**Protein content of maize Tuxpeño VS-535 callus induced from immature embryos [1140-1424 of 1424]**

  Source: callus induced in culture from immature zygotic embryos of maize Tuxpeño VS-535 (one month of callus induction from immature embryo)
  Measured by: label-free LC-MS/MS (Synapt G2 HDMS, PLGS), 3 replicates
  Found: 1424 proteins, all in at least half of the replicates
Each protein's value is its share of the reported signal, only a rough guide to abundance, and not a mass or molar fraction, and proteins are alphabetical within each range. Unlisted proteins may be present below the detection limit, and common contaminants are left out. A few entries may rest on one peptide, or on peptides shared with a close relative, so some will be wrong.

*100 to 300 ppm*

| id | protein id | description |
| --- | --- | --- |
| AL7A1_0 | A0A3L6G596 | Aldehyde dehydrogenase family 7 member A1 |
| ALDH7 | W8SNM6 | Aldehyde dehydrogenase family 7 |
| At3g47520_0 | A0A317YJN8 | Malate dehydrogenase |
| B4FN97 | B4FN97 | Isocitrate dehydrogenase |
| B6SHF0 | B6SHF0 | 14-3-3-like protein |
| B6SHK4 | B6SHK4 | 14-3-3-like protein |
| B6SQU6 | B6SQU6 | 60S ribosomal protein L9 |
| B6SU31 | B6SU31 | Glutathione peroxidase |
| B6T0C0 | B6T0C0 | Heme-binding protein 2 |
| B6T281 | B6T281 | 40S ribosomal protein S14 |
| B6T706 | B6T706 | Aspartic proteinase oryzasin-1 |
| B6T7Z4 | B6T7Z4 | 60S ribosomal protein L9 |
| B6TMB2 | B6TMB2 | PDIL2-2-Zea mays protein disulfide isomerase |
| B6TNW5 | B6TNW5 | Heme-binding protein 2 |
| B6TP44 | B6TP44 | Histone H4 |
| B6TSD7 | B6TSD7 | Peroxidase |
| B6TSR0 | B6TSR0 | 60S ribosomal protein L9 |
| B6U0V6 | B6U0V6 | Endoplasmin |
| B6U724 | B6U724 | Flavoprotein wrbA |
| B6UE86 | B6UE86 | Fructose-bisphosphate aldolase |
| C0PKI9 | C0PKI9 | CSD_1 domain-containing protein |
| C4J906 | C4J906 | PfkB domain-containing protein |
| CAT2 | P12365 | Catalase isozyme 2 |
| CICDH_3 | A0A3L6EBR4 | Isocitrate dehydrogenase |
| D9IZY9 | D9IZY9 | Pathogenesis-related protein 5 |
| ENO1_1 | A0A3L6FDZ8 | Enolase 1 |
| FBA3_3 | A0A3L6FNY1 | Fructose-bisphosphate aldolase |
| FQR1_2 | A0A3L6DSR2 | NAD(P)H dehydrogenase (Quinone) FQR1 |
| GPX6_2 | A0A3L6G616 | Glutathione peroxidase |
| GSTU1_0 | A0A3L6E671 | Putative glutathione S-transferase GSTU1 |
| HEBP2_1 | A0A3L6FJC6 | Heme-binding protein 2 |
| LOC100193743 | B4FG53 | Malate dehydrogenase |
| LOC100272371 | C0PD27 | Isocitrate dehydrogenase |
| LOC100280060 | B8A1P1 | Glutathione peroxidase |
| LOC100283140 | B4FT23 | 14-3-3-like protein |
| LOC100284247 | B4FSZ7 | Putative mitochondrial-processing peptidase subunit alpha-2 chloroplastic/mitochondrial |
| LOC100285843 | B6UAK0 | Probable 6-phosphogluconolactonase |
| LOC100286294 | A0A1D6LPF3 | 40S ribosomal protein S14 |
| LOC541864 | C0PHE8 | Kinesin-like protein |
| LOC542230 | A0A1D6JMR5 | Catalase |
| OsI_031067_1 | A0A3L6D843 | Probable 6-phosphogluconolactonase |
| P19950 | P19950 | Small ribosomal subunit protein uS11z |
| P19951 | P19951 | Small ribosomal subunit protein uS11y |
| PDIL2-1 | Q5EUD7 | Protein disulfide isomerase |
| PDIL2-2 | A0A3L6FNM8 | Protein disulfide isomerase-like 2-2 |
| PER1 | A2SZW8 | 1-Cys peroxiredoxin PER1 |
| pr5 | Q2XX98 | Pathogenesis-related protein 5 |
| PRMS_0 | A0A317Y7X7 | Pathogenesis-related protein PRMS |
| Q9S8F0 | Q9S8F0 | Glutathione S-transferase isoform II |
| Q9SBJ3 | Q9SBJ3 | 6-phosphogluconate dehydrogenase isoenzyme A |
| RPL9_0 | A0A3L6DGY6 | 60S ribosomal protein L9 |
| TUBB3_1 | A0A3L6EKA4 | Tubulin beta-3 chain |
| Z138B04_Z333J11.32 | Q7FS88 | Glutathione peroxidase |
| ZEAMMB73_Zm00001d005818 | A0A1D6ER27 | Aldehyde dehydrogenase family 7 member B4 |
| ZEAMMB73_Zm00001d006760 | A0A1D6F0E2 | Eukaryotic translation initiation factor 5A |
| ZEAMMB73_Zm00001d009127 | A0A1D6FHT8 | ATP-citrate synthase beta chain protein 2 |
| ZEAMMB73_Zm00001d010698 | K7VH40 | NAD(P)H dehydrogenase (Quinone) FQR1 |
| ZEAMMB73_Zm00001d012173 | B6U666 | Fructokinase-1 |
| ZEAMMB73_Zm00001d016166 | A0A1D6H603 | Phosphoenolpyruvate carboxylase2 |
| ZEAMMB73_Zm00001d018975 | A0A1D6HTR0 | Heat shock 70 kDa protein 14 |
| ZEAMMB73_Zm00001d025951 | A0A1D6JB49 | Kinesin-like protein |
| ZEAMMB73_Zm00001d029558 | A0A1D6K5Y8 | Pathogenesis-related protein 1 |
| ZEAMMB73_Zm00001d036567 | A0A1D6LPG6 | 40S ribosomal protein S14-3 |
| ZEAMMB73_Zm00001d039387 | A0A096RG04 | SOUL heme-binding family protein |
| ZEAMMB73_Zm00001d040084 | A0A1D6MN18 | Fructose-bisphosphate aldolase |
| ZEAMMB73_Zm00001d040702 | A0A1D6MSC0 | Peroxidase |
| ZEAMMB73_Zm00001d041889 | A0A1D6MZ50 | Uncharacterized protein |
| ZEAMMB73_Zm00001d042282 | C0PC61 | Aldolase-type TIM barrel family protein |
| ZEAMMB73_Zm00001d045577 | C4JBF5 | 60S ribosomal protein L9-1 |
| Zm00014a_002646 | A0A3L6GAF6 | Kinesin-like protein |
| Zm00014a_014266 | A0A3L6DRS6 | ATP-citrate synthase beta chain protein 1 |
| Zm00014a_018431 | A0A3L6E0B1 | Eukaryotic translation initiation factor 5A |

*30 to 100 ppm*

| id | accession | description |
| --- | --- | --- |
| ACLA-3_1 | A0A3L6D7L4 | ATP-citrate synthase alpha chain protein 3 |
| AKR4C9_0 | A0A3L6FM41 | NADPH-dependent aldo-keto reductase_ chloroplastic |
| ALDH2B4 | A0A3L6F625 | Aldehyde dehydrogenase family 2 member B4_ mitochondrial |
| ALDH6B2 | A0A3L6DZX4 | Methylmalonate-semialdehyde dehydrogenase [acylating]_ mitochondrial |
| APT1_2 | A0A3L6FCJ5 | Adenine phosphoribosyltransferase 1 |
| APUM1_0 | A0A3L6E4Q8 | Pumilio 1 |
| ARF1 | P49076 | ADP-ribosylation factor |
| ARF1_0 | A0A3L6E020 | ADP-ribosylation factor 1 |
| ARF1_4 | A0A3L6DJT6 | ADP-ribosylation factor 1 |
| ARF1_5 | A0A3L6ETV9 | ADP-ribosylation factor |
| ARF1_7 | A0A3L6DNM1 | ADP-ribosylation factor 1 |
| ARF_6 | A0A3L6DJT7 | ADP-ribosylation factor 2 |
| At3g26720 | A0A3L6FU97 | Alpha-mannosidase |
| B4FB39 | B4FB39 | S10_plectin domain-containing protein |
| B4FNQ5 | B4FNQ5 | Histone H4 |
| B4FSK9 | B4FSK9 | Peroxidase |
| B6SJN5 | B6SJN5 | Dihydrolipoyllysine-residue succinyltransferase component of 2-oxoglutarate dehydrogenase complex |
| B6SKW0 | B6SKW0 | Histone H4 |
| B6SP06 | B6SP06 | Glycine-rich protein 2b |
| B6SUH6 | B6SUH6 | Non-cyanogenic beta-glucosidase |
| B6SXV4 | B6SXV4 | Peroxisomal fatty acid beta-oxidation multifunctional protein |
| B6SYH1 | B6SYH1 | Non-cyanogenic beta-glucosidase |
| B6T0X0 | B6T0X0 | Histone H4 |
| B6T145 | B6T145 | Histone H4 |
| B6T206 | B6T206 | Proteasome subunit alpha type |
| B6T2E7 | B6T2E7 | ADP-ribosylation factor 1 |
| B6T3G6 | B6T3G6 | C-1-tetrahydrofolate synthase_ cytoplasmic |
| B6T451 | B6T451 | Importin subunit alpha |
| B6T5F5 | B6T5F5 | O-methyltransferase ZRP4 |
| B6T715 | B6T715 | Aldehyde dehydrogenase |
| B6T8E7 | B6T8E7 | 40S ribosomal protein S10 |
| B6T8L8 | B6T8L8 | Uridine 5-monophosphate synthase |
| B6T8R3 | B6T8R3 | 40S ribosomal protein S10 |
| B6T920 | B6T920 | Adenine phosphoribosyltransferase 1 |
| B6TAF8 | B6TAF8 | Thiol protease aleurain |
| B6TB11 | B6TB11 | Aldehyde dehydrogenase family 7 member A1 |
| B6TCZ3 | B6TCZ3 | Malate dehydrogenase |
| B6TFF6 | B6TFF6 | Enoyl-[acyl-carrier-protein] reductase |
| B6TGM9 | B6TGM9 | Cysteine protease 1 |
| B6TIY7 | B6TIY7 | Proteasome subunit alpha type |
| B6TQG2 | B6TQG2 | Stress-related protein |
| B6TT83 | B6TT83 | SRC2 |
| B6U0Z0 | B6U0Z0 | Phenylalanine ammonia-lyase |
| B6U124 | B6U124 | Succinate dehydrogenase [ubiquinone] flavoprotein subunit_ mitochondrial |
| B6U219 | B6U219 | Alpha-1_4-glucan-protein synthase |
| B6UD26 | B6UD26 | O-methyltransferase ZRP4 |
| B6UGG5 | B6UGG5 | Heat shock 70 kDa protein |
| B6UGR9 | B6UGR9 | 60S ribosomal protein L10-3 |
| B8A1N1 | B8A1N1 | Stress-related protein |
| BACOVA_02659_3 | A0A3L6EBY3 | Beta-glucosidase BoGH3B |
| BIPE3_4 | A0A3L6DYK6 | Luminal-binding protein 3 |
| C0HIV2 | C0HIV2 | SHMT domain-containing protein |
| C0P313 | C0P313 | S10_plectin domain-containing protein |
| C0P6Q7 | C0P6Q7 | Phenylalanine ammonia-lyase |
| C0PAD4 | C0PAD4 | CCHC-type domain-containing protein |
| C0PD05 | C0PD05 | malate synthase |
| C0PGK5 | C0PGK5 | Uncharacterized protein |
| C0PL08 | C0PL08 | C2 domain-containing protein |
| C4J8Y5 | C4J8Y5 | ADP-ribosylation factor |
| C4J8Z4 | C4J8Z4 | CYTOSOL_AP domain-containing protein |
| C4J938 | C4J938 | Ribosomal_L16 domain-containing protein |
| ccoaomt1 | Q5GLK6 | Caffeoyl-CoA 3-O-methyltransferase 1 |
| CCP2 | Q10717 | Cysteine proteinase 2 |
| CSD4 | B6TP60 | CSD transcription factor |
| CYP72A14_5 | A0A3L6DUW9 | Cytochrome P450 72A14 |
| D2DMN0 | D2DMN0 | QM-like protein |
| DRB1_1 | A0A3L6FFV3 | Double-stranded RNA-binding protein 1 |
| EXPB3_4 | A0A317YAF6 | Expansin-B3 |
| FRK1_2 | A0A3L6DJC6 | Fructokinase-1 |
| GF14A_0 | A0A3L6EXN2 | 14-3-3-like protein GF14-A |
| GF14C_1 | A0A3L6EV01 | 14-3-3-like protein GF14-C |
| GLB1_1 | A0A3L6DDP4 | Globulin-1 S allele |
| gluA | A0A3L6EB81 | Lysosomal beta glucosidase |
| H3C2 | P69246 | Histone H3.2 |
| HSP7M_0 | A0A3L6G038 | Heat shock protein_ mitochondrial |
| LECRK91_0 | A0A317Y9U7 | L-type lectin-domain containing receptor kinase IX.1 |
| LOC100192829 | B6TYG2 | Enoyl-[acyl-carrier-protein] reductase |
| LOC100193519 | B4FFA7 | Enoyl-[acyl-carrier-protein] reductase |
| LOC100216623 | B4FIX8 | ADP-ribosylation factor A1B |
| LOC100217128 | B4FLJ3 | Isocitrate dehydrogenase |
| LOC100273989 | B4FYH1 | Peroxidase |
| LOC100277908 | B4FSP6 | Uncharacterized protein |
| LOC100279291 | B7ZXD3 | Glycosyl hydrolase family protein |
| LOC100279930 | B8A0Q6 | Succinate dehydrogenase [ubiquinone] flavoprotein subunit_ mitochondrial |
| LOC100280148 | A0A1D6NAC9 | Glycosyl hydrolase family protein |
| LOC100280324 | B8A372 | Succinate dehydrogenase [ubiquinone] flavoprotein subunit_ mitochondrial |
| LOC100282739 | B4FP40 | ADP-ribosylation factor |
| LOC100283215 | B6TFS9 | 14-3-3-like protein A |
| LOC100283284 | K7TP58 | Cysteine protease 1 |
| LOC100283325 | B6TH42 | 60S ribosomal protein L9 |
| LOC100284287 | B6TS22 | O-methyltransferase ZRP4 |
| LOC100284565 | B6TV55 | Stem 28 kDa glycoprotein |
| LOC100284805 | B6TXM6 | 10-deacetylbaccatin III 10-O-acetyltransferase |
| LOC100285211 | B4FX25 | Putative UDP-arabinopyranose mutase 5 |
| LOC100383510 | C0PGM6 | 26S protease regulatory subunit S10B homolog B |
| LOC100384708 | K7VCJ9 | Phosphoenolpyruvate carboxylase 3 |
| LOC103630392 | A0A1D6M4Z2 | Glycosyl hydrolase family protein |
| LOC103632096 | A0A1D6HV75 | Ribosomal protein S1-like1 |
| LOC103633247 | B6SHW9 | Ubiquitin fusion protein |
| LOC103634415 | A0A1D6IKW0 | Peroxidase |
| LOC541818 | B4FMS7 | Mitochondrial prohibitin complex protein 2 |
| LOC606722 | B4F8P4 | Anthranilate synthase alpha subunit 2 chloroplastic |
| OMT2_0 | A0A3L6EZ28 | Putative O-methyltransferase 2 |
| Os08g0327400 | A0A3L6F248 | Enoyl-[acyl-carrier-protein] reductase |
| Os08g0548900_0 | A0A3L6EYW0 | Proteasome subunit alpha type |
| Os11g0303600_0 | A0A3L6G081 | Flavonoid O-methyltransferase-like protein |
| OsASA2 | A0A317Y8T4 | Anthranilate synthase alpha subunit 2_ chloroplastic |
| PCMP-E15_0 | A0A3L6DAN8 | Pentatricopeptide repeat-containing protein |
| PER1_0 | A0A3L6DML9 | Peroxidase |
| PER2_13 | A0A3L6DY42 | Peroxidase |
| PHB1 | Q9M589 | Prohibitin |
| PHB4 | Q9M586 | Prohibitin |
| Q8RUV2 | Q8RUV2 | Nucleoside-diphosphate kinase-like protein |
| rf2b | W8TP90 | Aldehyde dehydrogenase 2-2 |
| RPL10 | P45633 | Large ribosomal subunit protein uL16 |
| RPL5A_1 | A0A3L6FG69 | 60S ribosomal protein L5-1 |
| RPL9_3 | A0A3L6EZP0 | 60S ribosomal protein L9 |
| RPS10-2_3 | A0A3L6G8C0 | 40S ribosomal protein S10-2 |
| RPT4B_0 | A0A3L6F6V7 | 26S protease regulatory subunit S10B B |
| RPT4B_1 | A0A3L6EGV9 | 26S protease regulatory subunit S10B B |
| RS141_2 | A0A3L6EBC8 | 40S ribosomal protein S14 |
| RS141_3 | A0A3L6ETX4 | 40S ribosomal protein S14 |
| RS141_4 | A0A3L6EA39 | 40S ribosomal protein S14 |
| S5TM29 | S5TM29 | Phosphoglycerate mutase |
| SBP1 | O49010 | Herbicide safener binding protein |
| see1 | Q43705 | Cysteine protease |
| SHM4_5 | A0A317YHR7 | Serine hydroxymethyltransferase |
| SYT1_0 | A0A3L6G563 | Synaptotagmin-1 |
| TS1_3 | A0A3L6DBR9 | Threonine synthase 1_ chloroplastic |
| TUBB2_2 | A0A3L6DW38 | Tubulin beta chain |
| TUBB5_1 | A0A3L6FDV3 | Tubulin beta chain |
| TUBB6_1 | A0A3L6FKM7 | Tubulin beta chain |
| UMPS1_1 | A0A3L6DLJ0 | Orotidine 5'-phosphate decarboxylase |
| VSPA | A0A3L6EDY7 | Stem glycoprotein |
| ZB8_1 | A0A3L6EGM7 | Phenylalanine ammonia-lyase |
| ZB8_2 | A0A3L6EGK9 | Phenylalanine ammonia-lyase |
| ZB8_4 | A0A3L6G1W6 | Phenylalanine ammonia-lyase |
| ZB8_9 | A0A3L6F4V6 | Phenylalanine ammonia-lyase |
| ZEAMMB73_Zm00001d001979 | A0A1D6DVD2 | Putative UDP-arabinopyranose mutase 5 |
| ZEAMMB73_Zm00001d003672 | A0A1D6EAS0 | 40S ribosomal protein S10-1 |
| ZEAMMB73_Zm00001d003730 | A0A1D6EBC0 | Histone H3.2 |
| ZEAMMB73_Zm00001d004171 | A0A1D6EEB5 | Transketolase-1 chloroplastic |
| ZEAMMB73_Zm00001d006036 | C4JBB8 | Heat shock 70 kDa protein 9 mitochondrial |
| ZEAMMB73_Zm00001d006651 | A0A1D6EZF6 | Tubulin alpha chain |
| ZEAMMB73_Zm00001d008216 | A0A1D6FAY2 | Tubulin beta chain |
| ZEAMMB73_Zm00001d009138 | A0A1D6FHV4 | Peroxidase |
| ZEAMMB73_Zm00001d009211 | A0A1D6FI64 | GTP-binding protein SAR1A |
| ZEAMMB73_Zm00001d010275 | A0A1D6FQ69 | Tubulin beta chain |
| ZEAMMB73_Zm00001d011487 | K7V067 | Isocitrate dehydrogenase |
| ZEAMMB73_Zm00001d011855 | A0A1D6G4I8 | Putative ADP-ribosylation factor GTPase-activating protein AGD11 |
| ZEAMMB73_Zm00001d012966 | A0A1D6GE72 | Actin-depolymerizing factor 10 |
| ZEAMMB73_Zm00001d013007 | A0A1D6GEU6 | ADP-ribosylation factor homolog1 |
| ZEAMMB73_Zm00001d013086 | A0A1D6GFP8 | 40S ribosomal protein S18 |
| ZEAMMB73_Zm00001d013777 | A0A1D6GM13 | Myb-like domain-containing protein |
| ZEAMMB73_Zm00001d014393 | A0A1D6GSX3 | Aspartic proteinase A1 |
| ZEAMMB73_Zm00001d014462 | A0A1D6GTK2 | 40S ribosomal protein S14 |
| ZEAMMB73_Zm00001d014792 | A0A1D6GWE1 | Shepherd-like1 |
| ZEAMMB73_Zm00001d015348 | A0A1D6H1F3 | Tubulin beta chain |
| ZEAMMB73_Zm00001d015788 | A0A1D6H3Y9 | Proteasome component4 |
| ZEAMMB73_Zm00001d015992 | A0A1D6H4X3 | Uncharacterized protein |
| ZEAMMB73_Zm00001d017456 | A0A1D6HEW8 | Ypt homolog4 |
| ZEAMMB73_Zm00001d018953 | A0A1D6HTL5 | Heat shock 70 kDa protein 14 |
| ZEAMMB73_Zm00001d019054 | A0A1D6HUQ3 | Methylmalonate-semialdehyde dehydrogenase [acylating] mitochondrial |
| ZEAMMB73_Zm00001d019108 | A0A1D6HVE1 | Ribosomal protein S1-like1 |
| ZEAMMB73_Zm00001d019191 | A0A1D6HW36 | ADP-ribosylation factor A1F |
| ZEAMMB73_Zm00001d019926 | A0A1D6I134 | Enoyl-[acyl-carrier-protein] reductase |
| ZEAMMB73_Zm00001d022279 | A0A1D6IKV7 | Peroxidase |
| ZEAMMB73_Zm00001d022469 | A0A1D6IN33 | Putative histone-arginine methyltransferase 1.4 |
| ZEAMMB73_Zm00001d024000 | K7TP64 | Beta-glucosidase3 |
| ZEAMMB73_Zm00001d025258 | A0A1D6J5X9 | Dihydrolipoyllysine-residue succinyltransferase component of 2-oxoglutarate dehydrogenase complex |
| ZEAMMB73_Zm00001d025381 | K7U3E1 | Histone H3.2 |
| ZEAMMB73_Zm00001d025413 | B4FSW0 | 40S ribosomal protein S10-1 |
| ZEAMMB73_Zm00001d026659 | A0A1D6JIJ3 | Glutathione S-transferase family protein |
| ZEAMMB73_Zm00001d028536 | A0A1D6JX51 | Anthranilate synthase alpha subunit 2 chloroplastic |
| ZEAMMB73_Zm00001d030859 | A0A1D6KEP0 | Serine hydroxymethyltransferase |
| ZEAMMB73_Zm00001d030895 | B4FS03 | Adenine phosphoribosyltransferase 1 chloroplastic |
| ZEAMMB73_Zm00001d033128 | B6T5B9 | 60S ribosomal protein L10-3 |
| ZEAMMB73_Zm00001d033237 | A0A1D6KX49 | Uncharacterized conserved protein UCP031088 alpha/beta hydrolase |
| ZEAMMB73_Zm00001d035902 | A0A1D6LJJ2 | 60S ribosomal protein L9 |
| ZEAMMB73_Zm00001d038045 | A0A1D6M2V9 | Aspartic proteinase A1 |
| ZEAMMB73_Zm00001d038272 | A0A1D6M4Z8 | Glycosyl hydrolase family protein |
| ZEAMMB73_Zm00001d038649 | A0A1D6M7S0 | 14-3-3-like protein GF14 nu |
| ZEAMMB73_Zm00001d039079 | A0A1D6MDG5 | Isocitrate dehydrogenase2 |
| ZEAMMB73_Zm00001d040509 | A0A1D6MR52 | Tubulin beta chain |
| ZEAMMB73_Zm00001d040603 | A0A1D6MRM3 | ATP-citrate synthase beta chain protein 2 |
| ZEAMMB73_Zm00001d042019 | A0A1D6N0K1 | Peroxidase |
| ZEAMMB73_Zm00001d042869 | A0A1D6N765 | Aldose reductase |
| ZEAMMB73_Zm00001d043309 | A0A1D6NAD4 | Glycosyl hydrolase family protein |
| ZEAMMB73_Zm00001d044754 | A0A1D6NR89 | Pyrophosphate--fructose 6-phosphate 1-phosphotransferase subunit beta 2 |
| ZEAMMB73_Zm00001d045293 | A0A1D6NV29 | Aspartic proteinase A1 |
| ZEAMMB73_Zm00001d046962 | A0A1D6P5P4 | Transketolase-1 chloroplastic |
| ZEAMMB73_Zm00001d049683 | K7U1M0 | Putative L-gulonolactone oxidase 6 |
| ZEAMMB73_Zm00001d049975 | A0A1D6PZ66 | Enoyl-[acyl-carrier-protein] reductase |
| ZEAMMB73_Zm00001d051163 | B4FW68 | Phenylalanine ammonia-lyase |
| ZEAMMB73_Zm00001d051754 | A0A1D6Q9M2 | Aldehyde dehydrogenase2 |
| ZEAMMB73_Zm00001d051885 | A0A1D6QAN9 | ATG8-interacting protein 1 |
| ZEAMMB73_Zm00001d052796 | A0A1D6QK06 | 14-3-3-like protein A |
| ZEAMMB73_Zm00001d053217 | K7V4Q5 | Proteasome subunit alpha type |
| ZEAMMB73_Zm00001d053649 | A0A1D6QR76 | 26S protease regulatory subunit S10B homolog B |
| Zm00014a_021369 | A0A3L6ERK6 | Peroxisomal fatty acid beta-oxidation multifunctional protein |
| Zm00014a_021932 | A0A3L6E5P2 | rRNA biogenesis protein RRP5 |
| Zm00014a_022321 | A0A3L6DWW3 | Stress-related protein |
| Zm00014a_022560 | A0A317YAB0 | Adenine phosphoribosyltransferase 1 |
| Zm00014a_023717 | A0A3L6GDL2 | Oryzain alpha chain |
| Zm00014a_030129 | A0A3L6E2X4 | Tubulin alpha chain |
| Zm00014a_032533 | A0A3L6G8C4 | Lipoyl-binding domain-containing protein |
| Zm00014a_037250 | A0A3L6ERW7 | Tubulin alpha chain |
| Zm00014a_040739 | A0A3L6G1F7 | Transketolase_ chloroplastic |
| Zm00014a_042614 | A0A3L6DQT6 | Acyl transferase 9 |
| Zm00014a_044478 | A0A3L6FNH2 | ATP-citrate synthase beta chain protein 1 |

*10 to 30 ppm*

| gene or accession | accession | description |
| --- | --- | --- |
| C0HIN7 | C0HIN7 | ATP citrate synthase |
| LOC100273340 | B4FUR6 | Glycine cleavage system H protein |
| Zm00014a_014248 | A0A3L6EMS4 | Glycine cleavage system H protein |